== Saccharomyces cerevisiae Heat shock protein homolog SSE2 (SSE2) ==

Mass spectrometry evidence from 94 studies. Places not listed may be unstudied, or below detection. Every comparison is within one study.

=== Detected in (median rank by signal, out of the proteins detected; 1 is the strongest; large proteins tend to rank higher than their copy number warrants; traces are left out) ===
- meiotic cells	rank 210 of 2600 (1 study)
- colonies	rank 450 of 2500 (1 study)
- cultured cells	rank 610 of 3000 (78 studies, middle half 340 to 780)

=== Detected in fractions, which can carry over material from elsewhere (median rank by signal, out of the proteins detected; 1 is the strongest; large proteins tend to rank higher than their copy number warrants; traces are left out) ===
- cultured cells, crude membranes	rank 490 of 3500 (1 study)
- cultured cells, soluble fraction	rank 460 of 2700 (1 study)
- cultured cells, mitochondria	rank 790 of 3500 (2 studies, 740 to 850)

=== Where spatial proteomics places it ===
- cytosol	yeast cells

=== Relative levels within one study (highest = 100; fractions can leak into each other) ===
- fractions of cultured cells: whole 100, crude membranes 63, ER membranes, Rtn1 immunoisolation 16, carbonate-washed membranes 14
- fractions of cultured cells: 100 kDa filter retentate 100, 30 kDa filter retentate 27, 50 kDa filter retentate 22

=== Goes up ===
- tunicamycin (4 h) vs untreated [wild-type Saccharomyces cerevisiae cells grown in SCD medium]: 47× (n=4)
- tunicamycin (2 h) vs untreated [wild-type Saccharomyces cerevisiae cells grown in SCD medium]: 5.1× (n=4)
- rpn4 deletion vs wild type, both untreated [wild-type Saccharomyces cerevisiae cells grown in SCD medium]: 22× (n=4)
- tunicamycin (4 h) vs untreated, in rpn4 deletion cells [wild-type Saccharomyces cerevisiae cells grown in SCD medium]: 2.2× (n=4)
- 37 °C for 30 min then recovery at 25 °C vs 25 °C [soluble fraction of Saccharomyces cerevisiae cultures]: 3.4× (n=3)
- 42 °C for 30 min then recovery at 25 °C vs 25 °C [soluble fraction of Saccharomyces cerevisiae cultures]: 1.8× (n=3)
- 37 °C for 30 min vs 25 °C [insoluble pellet fraction of Saccharomyces cerevisiae cultures]: 6.2× (n=3)
- 42 °C for 30 min vs 25 °C [insoluble pellet fraction of Saccharomyces cerevisiae cultures]: 8.8× (n=3)
- heat stress 37 °C for 30 min vs 25 °C, both with bortezomib [Saccharomyces cerevisiae cells in culture, treated with bortezomib]: 2.5× (n=3)
- replicatively aged vs young cells, both under caloric restriction [whole-cell extracts of Saccharomyces cerevisiae cells sorted by replicative age]: 4.4× (n=3)
- ups1Δ vs wild type [Saccharomyces cerevisiae cells grown in synthetic complete glucose medium]: 1.7× (n=4)
- 42 °C for 60 min vs 25 °C, wild type [Saccharomyces cerevisiae cells]: 4.4× (n=3)
- 37 °C for 60 min vs 25 °C, wild type [Saccharomyces cerevisiae cells]: 11× (n=2)
- 42 °C for 30 min vs 25 °C, control strain [Saccharomyces cerevisiae anchor-away strain cells]: 4.6× (n=3)
- 10 h vs 0 h in sporulation medium [diploid SK1 budding yeast cells]: 1.9× (n=3)
- 4 h at 37 °C vs 25 °C, wild type [BY4741 yeast cells grown in glycerol medium]: 4.4× (n=4)
- 41°C for 4 h vs 25°C, in wild-type [Saccharomyces cerevisiae BY4741 cells grown in YPD]: 4.2× (n=3)
- heat stress (39 C) vs unstressed [formaldehyde cross-linked total lysate (low-speed clarified) of Saccharomyces cerevisiae cells expressing Myc-tagged Tpk3]: 4.6× (n=3)
- heat stress (39 C) vs unstressed, supernatant fraction [high-speed sedimentation fractions of cross-linked lysate of Saccharomyces cerevisiae cells expressing Myc-tagged Tpk3]: 4.1× (n=3)
- 2 h glycerol at 37°C vs glucose, wild type [Saccharomyces cerevisiae BY4741 cells]: 2.1× (n=4)
- desiccated and rehydrated soluble fraction vs total lysate [clarified lysate of Saccharomyces cerevisiae BY4742 cells from log-phase culture]: 1.9× (n=3)
- 8 mM DTT (2 h) vs untreated [whole-cell homogenate of Saccharomyces cerevisiae (strain SSY122) cells grown in SCD medium]: 11× (n=3)
- 2 ug/ml tunicamycin (3 h) vs untreated [whole-cell homogenate of Saccharomyces cerevisiae (strain SSY122) cells grown in SCD medium]: 20× (n=3)
- ethanol vs glucose as carbon source, wild type [Saccharomyces cerevisiae cells]: 4.5× (n=4)
- PSD1 overexpression import stress vs no stress [whole-cell lysates of W303 yeast expressing V5-Pdr3]: 1.6× (n=3)
- prior heat shock vs no heat shock, 1 h glucose starvation [haploid Saccharomyces cerevisiae cells grown in SCD medium]: 1.9× (n=4)
- prior heat shock vs no heat shock, 20 h glucose starvation [haploid Saccharomyces cerevisiae cells grown in SCD medium]: 1.9× (n=4)
- prior heat shock vs no heat shock, 1 h glucose starvation with antimycin A [haploid Saccharomyces cerevisiae cells grown in SCD medium]: 2.1× (n=4)
- prior heat shock vs no heat shock, 20 h glucose starvation with antimycin A [haploid Saccharomyces cerevisiae cells grown in SCD medium]: 2.1× (n=4)
- 37 °C vs 23 °C in wild type [mitochondria isolated from Saccharomyces cerevisiae YPH499 cells]: 2.4× (n=4)

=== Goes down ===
- whi2 deletion vs wild type [Saccharomyces cerevisiae P1 strain colonies grown 4 days on GMA medium]: 1.7× (n=3)
- psr1 psr2 double deletion vs wild type [Saccharomyces cerevisiae P1 strain colonies grown 4 days on GMA medium]: 2× (n=3)
- nitrogen limitation (C/N 30) vs carbon limitation [Saccharomyces cerevisiae chemostat cultures at dilution rate 0.2 per hour]: 2.3× (n=2)
- nitrogen limitation (C/N 50) vs carbon limitation [Saccharomyces cerevisiae chemostat cultures at dilution rate 0.2 per hour]: 1.7× (n=2)
- Zeocin vs untreated, in arp8 deletion cells [whole-cell extract of alpha-factor G1-arrested Saccharomyces cerevisiae cells]: 1.4× (n=3)
- Hsf1 depletion with Msn2/Msn4 deletion vs wild type, at 37 °C for 60 min [Saccharomyces cerevisiae cells]: 12× (n=2)
- Hsf1 depletion with Msn2/Msn4 deletion vs wild type, at 42 °C for 60 min [Saccharomyces cerevisiae cells]: 4.7× (n=3)
- Hsf1 depletion with Msn2/Msn4 deletion vs control strain, at 37 °C for 30 min [Saccharomyces cerevisiae anchor-away strain cells]: 13× (n=3)
- 2 h recovery vs YPE growth, wild type [Saccharomyces cerevisiae cells]: 1.7× (n=3)
- atg13 deletion vs wild type, both under nitrogen starvation [Saccharomyces cerevisiae W303-derived yeast cells]: 1.9× (n=3)
- atg13 pho81 double deletion vs wild type, both under nitrogen starvation [Saccharomyces cerevisiae W303-derived yeast cells]: 2× (n=3)
- oleate vs glucose as carbon source [whole cells of Saccharomyces cerevisiae strain BY4741]: 2.2× (n=4)

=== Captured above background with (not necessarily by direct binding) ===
- HA-PUB1 WT pull-down vs background control pull-down [anti-HA pull-downs from Saccharomyces cerevisiae cell lysates]: 8.1× (n=5)
- HA-PUB1 mutant N pull-down vs background control pull-down [anti-HA pull-downs from Saccharomyces cerevisiae cell lysates]: 6.2× (n=5)
- microcystin-LR beads (rapamycin-treated cells) vs empty beads [pull-downs from Saccharomyces cerevisiae cell lysates]: 2.2× (n=3)
- microcystin-LR beads (exponentially growing cells) vs empty beads [pull-downs from Saccharomyces cerevisiae cell lysates]: 2× (n=3)

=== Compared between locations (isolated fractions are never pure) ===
- Elo3-isolated ER membranes vs whole cell lysate [Saccharomyces cerevisiae cells expressing Elo3 bait grown in SCD complete medium]: 4.7× lower (n=3)
- Rtn1-isolated ER membranes vs whole cell lysate [Saccharomyces cerevisiae cells expressing Rtn1 bait grown in SCD complete medium]: 4.7× lower (n=3)

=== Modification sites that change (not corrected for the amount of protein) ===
- S35 phosphorylation (P32590): 8 days of starvation vs exponential growth, both untreated [Saccharomyces cerevisiae cells grown in SD medium]: 33× higher (n=3)
- S35 phosphorylation (P32590): heat shock vs exponential growth, both untreated [Saccharomyces cerevisiae cells grown in SD medium]: 12× higher (n=3)
- S449 phosphorylation (P32590): 8 days of starvation vs exponential growth, both untreated [Saccharomyces cerevisiae cells grown in SD medium]: quantified only in day 8 untreated (n=3)